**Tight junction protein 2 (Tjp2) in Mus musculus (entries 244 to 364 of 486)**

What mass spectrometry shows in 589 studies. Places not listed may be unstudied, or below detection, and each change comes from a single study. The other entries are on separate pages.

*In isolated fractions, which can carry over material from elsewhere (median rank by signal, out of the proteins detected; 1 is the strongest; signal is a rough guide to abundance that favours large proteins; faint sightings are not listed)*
- intestinal organoids, mitochondria; no. 470 of 2700 (1 study)
- cerebral cortex, synaptoneurosomes; no. 850 of 8600 (1 study)
- brain microvessels, microvascular fragments; no. 880 of 9100 (1 study)
- embryonic stem cells, cytosol; no. 550 of 3300 (1 study)
- small intestinal epithelial cells, membranes; no. 770 of 6400 (1 study)
- B16-F1R2 cells, extracellular vesicles; no. 380 of 1500 (1 study)
- embryonic stem cells, nucleus; no. 630 of 4200 (3 studies, 320 to 720)
- brain, synaptic vesicles; no. 570 of 3100 (1 study)
- early differentiated embryonic stem cells, chromatin; no. 690 of 4200 (1 study)
- liver, post-nuclear supernatant; no. 670 of 3800 (1 study)
- stem cells, chromatin; no. 710 of 4300 (1 study)
- brain and spinal cord, myelin; no. 730 of 4400 (1 study)
- 8661 pancreatic cancer cells, culture medium; no. 600 of 2600 (1 study)
- pluripotent stem cells, chromatin; no. 900 of 5600 (1 study)
- dermal microvascular endothelial cells, extracellular vesicles; no. 710 of 3300 (1 study)
- pancreatic cancer cells, culture medium; no. 660 of 2800 (1 study)
- lung, integral membranes; no. 600 of 2200 (1 study)
- retina outer nuclear layer, outer nuclear layer; no. 740 of 3200 (1 study)
- embryonic stem cells, chromatin; no. 790 of 3500 (5 studies, 590 to 1300)
- small intestinal epithelial cells, cytosol; no. 950 of 4900 (1 study)
- liver, nuclear extract; no. 1200 of 6500 (1 study)
- astrocytes, culture medium; no. 910 of 3400 (1 study)
- heart left ventricle, soluble fraction; no. 1200 of 5500 (1 study)
- pancreas, soluble fraction; no. 1000 of 4000 (1 study)
- hippocampus, synaptosomes; no. 1300 of 6400 (2 studies, 1100 to 1600)
- mesothelial cells, cytosol; no. 1100 of 4200 (1 study)
- cerebral cortex, synaptosomes; no. 1400 of 6400 (2 studies, 1100 to 1700)
- brown adipose tissue, mitochondria; no. 1100 of 4300 (1 study)
- bone marrow, cytoplasm; no. 1600 of 7300 (1 study)
- bone marrow, membranes; no. 1800 of 8900 (1 study)
- kidney, nuclear extract; no. 1700 of 7200 (1 study)
- C2C12 cells, cytoplasm; no. 1900 of 6900 (1 study)
- liver, cytoplasm; no. 1900 of 6600 (1 study)
- striatum, synaptosomes; no. 2100 of 7800 (1 study)

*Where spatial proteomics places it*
- actin-binding proteins (UniProt gives cell junction and adherens junction); cortical neurons, primary neurons
- plasma membrane; liver

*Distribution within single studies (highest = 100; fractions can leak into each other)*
- mesangial cells 100, glomerular endothelial cells 90, podocytes 45
- lung 100
- blastocyst 100, late 2-cell embryo 18, morula 18, 8-cell embryo 16, down to late 1-cell embryo 12
- BV-2 cells 100, cultured microglia 55, microglia 17
- cerebellum 100, hippocampus 46, cerebral cortex 45
- lung 100, large intestine 41, small intestine 38, stomach 35, down to bone marrow 11
- sciatic nerve 100, dorsal spinal cord 51, paw skin 40, dorsal root ganglion 36
- cerebellum 100, tectum 87, septum 82, striatum 74, down to olfactory bulb 48
- fractions of 4T1 cells: motile vesicles 100, blebbisomes 86, large extracellular vesicles 48, small extracellular vesicles 46, down to 2800 g pellet 22

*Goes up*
- activated vs naive — primary B cells from mouse lymph nodes — quantified only in Activated control (n=3)
- anti-CD40 (40 h) vs naive — B cells purified from lymph nodes of adult C57BL/6 mice — quantified only in CD40 (n=3)
- anti-CD40 + IL-4 (40 h) vs naive — B cells purified from lymph nodes of adult C57BL/6 mice — quantified only in CD40 + IL-4 (n=3)
- anti-IgM (40 h) vs naive — B cells purified from lymph nodes of adult C57BL/6 mice — quantified only in IgM (n=3)
- anti-IgM + anti-CD40 (40 h) vs naive — B cells purified from lymph nodes of adult C57BL/6 mice — quantified only in IgM + CD40 (n=3); this study has 2 more such comparisons
- blastocyst vs full-grown oocyte — blastocysts from C57BL/6J female x PWK/PhJ male mice, cultured in vitro from 8-cell embryos vs full-grown oocytes of C57BL/6J female mice — 6.7x (n=2)
- Acly shRNA knockdown vs control — mouse C3H10T1/2 cells — 1.7x (n=3)
- CD3/CD28 activation for 24 h vs non-stimulated, empty vector — primary CD4+ T cells from mice transduced with an empty vector — 1.9x (n=4)
- CD3/CD28 activation for 48 h vs non-stimulated, empty vector — primary CD4+ T cells from mice transduced with an empty vector — 2.4x (n=4)
- Dot1l knockout vs wild type — mouse CD8 T cells activated and expanded in culture for 8 days — 3x (n=4)
- SGC-0946 vs DMSO — mouse CD8 T cells activated and expanded in culture for 8 days — 2x (n=4)
- CD3/CD28 stimulation for 48 h vs not stimulated, Foxk1 knockout — CD8+ T cells from wild-type mice — quantified only in KO 48 h (n=4)
- Citrobacter rodentium infection (14 days) vs uninfected, in epithelial Dhps-deleted mice — isolated colonic epithelial cells of mice — 2x (n=3)
- epithelial Dhps deletion vs floxed control, both infected with Citrobacter rodentium — isolated colonic epithelial cells of mice — 1.6x (n=3)
- 2iL to serum/LIF for 1 day vs 2iL — mouse E14Tg2a embryonic stem cells — 1.6x (n=3)
- 2iL to serum/LIF for 7 days vs 2iL — mouse E14Tg2a embryonic stem cells — 1.5x (n=3)
- transfected Kdo2-lipid A (1 ng/mL, 24 h) vs untreated — immortalized bone-marrow-derived macrophages from mice — 1.6x (n=3)
- Pam3CSK4 priming then transfected Kdo2-lipid A vs untreated — immortalized bone-marrow-derived macrophages from mice — 1.8x (n=3)
- LPS (24 h) vs untreated, in MARCKS knockout cells — immortalized mouse macrophages with CRISPR MARCKS knockout — 2.2x (n=3)
- unilateral ureteral obstruction vs sham operation — kidney of adult mice — 12x (n=5)
- hepatocyte-specific HyD-LIR-Venus expression (Alb-Cre) vs HyD-LIR flox/flox control without Cre — livers of 5-week-old HyD-LIR flox/flox mice — 2.2x
- hepatocyte-specific Atg7 knockout vs control — cytoplasmic fraction of livers from 3-month-old C57BL/6 mice — 1.8x
- 8F mini-oocytes (day 21) vs in vivo fully grown oocytes — oocyte-like cells (mini-oocytes) induced in culture from mouse embryonic stem cells vs fully grown oocytes collected from ovaries of mice — 1.6x (n=3)
- RNF185 shRNA knockdown vs empty pLKO vector control — mouse prostate cancer MPC3 cells — 1.7x (n=3)
- bafilomycin A1 vs mock — MutuDC dendritic cell line from mouse — 1.6x (n=3)
- Erk1 R84S vs wild-type Erk1, day 3 — NIH3T3 mouse fibroblast stable clones expressing human Erk1 — 1.6x (n=3)
- Erk1 R84H vs wild-type Erk1, day 3 — NIH3T3 mouse fibroblast stable clones expressing human Erk1 — 1.6x (n=3)
- postnatal day 5 vs day 2 — oocytes isolated from mouse ovaries — 1.7x (n=6)
- 24 h 2D culture of primary hepatocytes vs whole liver — primary hepatocytes isolated from liver of adult male C57BL/6NTac mice and 2D-cultured vs liver of adult male C57BL/6NTac mice — 1.8x (n=8)
- IL-4 (48 h) vs untreated — mouse RAW264.7 macrophage cell line — quantified only in M2 IL-4 (n=3, technical repeats)
- glutamatergic neuron-specific Fbxo7 knockout vs wild type — synaptic membrane fraction from striatum of mice — 1.7x (n=3)
- high-fat diet vs control diet — subcutaneous white adipose tissue of adult male C57BL/6 mice — 4.5x (n=6)
- high-fat diet in low responders vs control diet — subcutaneous white adipose tissue of adult male C57BL/6 mice — 3.5x (n=5)

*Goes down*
- trametinib plus nintedanib (3 days) vs untreated — secreted proteins in concentrated culture supernatant of mouse 9091 pancreatic cancer cells — 1.5x (n=3)
- high-fat diet vs normal chow diet — aorta arch of adult male Ldlr-/- mice — 1.7x (n=5)
- TLR9 ligand added vs none, in wild-type B cells stimulated with anti-IgM and anti-CD40 — splenic CD23+ B cells from mice, purified and stimulated in vitro — 1.3x (n=4)
- TLR9 ligand added vs none, in Rock1 knockout B cells stimulated with anti-IgM and anti-CD40 — splenic CD23+ B cells from mice, purified and stimulated in vitro — 1.5x (n=4)
- FOXO inhibitor vs none, both under mTOR inhibitor for 5 days — single pre-implantation mouse embryos — 1.6x (n=4)
- Igf2 GGCT motif deletion vs wild type — C2C12 mouse myoblast cell lysates — 1.7x
- DSS colitis day 10 vs healthy — decellularized extracellular matrix of colon from mice — 1.5x (n=5)
- CYLD-deficient vs wild-type, day 4 of reprogramming — mouse embryonic fibroblasts and early iPSC colonies during reprogramming with Yamanaka factors — 2.7x (n=3)
- 72 h vs 0 h — mouse embryonic stem cell-derived gastruloids — 2.2x (n=3)
- 96 h vs 0 h — mouse embryonic stem cell-derived gastruloids — 1.8x (n=3)
- 120 h vs 0 h — mouse embryonic stem cell-derived gastruloids — 2.3x (n=3)
- type 2 diabetes (DMSO vehicle) vs healthy control — hippocampus of adult mice — 1.7x (n=4)
- Slc6a6 (TauT) knockout vs wild type — Lin-negative leukemia stem cells sorted from spleens of leukemic mice — 1.9x (n=5)
- SEKI melanoma xenograft cachexia vs tumour-free controls, males — liver of BALB/c nude mice — 3.4x (n=2)
- bleomycin vs saline, in Vcan heterozygous mice — lung tissue of mice — 2.5x (n=3)
- bleomycin (21 days) vs PBS, in wild type — lung of adult C57BL/6J mice — 1.4x (n=3)
- lorlatinib vs DMSO — mouse lung tumor-derived cells expressing Eml4-Alk variant 1 — 2.2x (n=4)
- E15.5 vs E14 — neocortex lysate of CD-1 mice — 1.8x (n=3)
- retinoic acid (36 h) vs untreated — in vitro cultured undifferentiated spermatogonia from mouse testis — 1.3x (n=3)
- corneal abrasion (18 h) vs basal, in Pax6+/- mutant mice — tears of adult female mice — 1.6x (n=5)
- corneal abrasion (18 h) vs basal, in Pax6+/- mutant mice — tears of adult male mice — 1.6x (n=5)

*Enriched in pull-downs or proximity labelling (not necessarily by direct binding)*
- astrocyte TurboID pull-down vs tdTomato control pull-down, both PBS-injected — streptavidin pull-downs of biotinylated proteins from cortex of adult mice with astrocyte-specific AAV expression — 11x (n=3)
- astrocyte TurboID pull-down vs tdTomato control pull-down, both LPS-injected — streptavidin pull-downs of biotinylated proteins from cortex of adult mice with astrocyte-specific AAV expression — 15x (n=3)
- astrocyte TurboID endfoot pull-down vs tdTomato control pull-down, both LPS-injected — streptavidin pull-downs of biotinylated proteins from isolated cortical blood vessels of adult mice with astrocyte-specific AAV expression — quantified only in TurboID LPS (n=3)
- anti-RBM5 rabbit antibody pull-down vs no-antibody control, wild type — brain tissue of wild-type and R6/2 Huntington's disease model mice, co-immunoprecipitation — quantified only in WT RBM5 rabbit Ab (n=4)
- anti-MYT1L pull-down vs IgG control, in homozygous Myt1l mutant mice — immunoprecipitates from brain hemispheres of newborn (P0) mice — 450x (n=3)
- PSD95 BioID pull-down vs luciferase BioID control — BioID streptavidin pull-downs from cultured mouse cortical neurons — 2x (n=3)
- anti-ARID1A pull-down vs IgG control pull-down — immunoprecipitates from mouse embryonic stem cells — 34x (n=2)
- TRF2 ChIP vs IgG ChIP — ChIP pull-downs of crosslinked chromatin from mouse R1E embryonic stem cells — 250x (n=4)
- BirA*-GIT1 proximity labelling vs BirA* alone — streptavidin pull-downs of biotinylated proteins from mouse im-PSC-C2 pancreatic fibroblasts — 2x (n=3)
- BirA*-LPP proximity labelling vs BirA* alone — streptavidin pull-downs of biotinylated proteins from mouse im-PSC-C2 pancreatic fibroblasts — 14x (n=3)
- BirA*-PDLIM5 proximity labelling vs BirA* control — streptavidin pull-downs of biotinylated proteins from mouse im-PSC-C2 pancreatic fibroblasts — 2.1x (n=3)
- BirA*-β-Pix proximity labelling vs BirA* control — streptavidin pull-downs of biotinylated proteins from mouse im-PSC-C2 pancreatic fibroblasts — 4x (n=3); this study has 4 more such comparisons
- CLOCK pull-down vs IgG control, ZT4 — chromatin immunoprecipitates from formaldehyde-crosslinked kidney of C57BL/6N mice — 3.4x (n=4)
- TRF2 ChIP vs IgG ChIP — ChIP pull-downs of crosslinked chromatin from mouse liver — 4.9x (n=4)
- CLOCK pull-down vs IgG control, ZT7 — chromatin immunoprecipitates from formaldehyde-crosslinked liver of C57BL/6N mice — 4.5x (n=4)
- BMAL1 pull-down vs IgG control, ZT4 — chromatin immunoprecipitates from formaldehyde-crosslinked lung of C57BL/6N mice — 2.6x (n=3)
- CLOCK pull-down vs IgG control, ZT4 — chromatin immunoprecipitates from formaldehyde-crosslinked lung of C57BL/6N mice — 3.6x (n=3)
- CLOCK pull-down vs IgG control, ZT7 — chromatin immunoprecipitates from formaldehyde-crosslinked lung of C57BL/6N mice — 2.4x (n=3)
- 3XFLAG-YAP pull-down vs 3XFLAG-Ruby pull-down — anti-FLAG pull-downs from conditionally immortalized mouse podocytes (hsMPs) expressing 3XFLAG-tagged protein — quantified only in YAP bait (n=5)
- 3XFLAG-TAZ pull-down vs 3XFLAG-Ruby pull-down — anti-FLAG pull-downs from conditionally immortalized mouse podocytes (hsMPs) expressing 3XFLAG-tagged protein — quantified only in TAZ bait (n=5)
- PSD-targeted TurboID vs no TurboID — streptavidin pull-downs from somatosensory cortex of Tlx3-Cre mice (layer 5 IT neurons) — quantified only in Tlx3 PSD (n=2)
- PSD-targeted TurboID vs no TurboID — streptavidin pull-downs from somatosensory cortex of Sim1-Cre mice (layer 5 PT neurons) — quantified only in Sim1 PSD (n=2)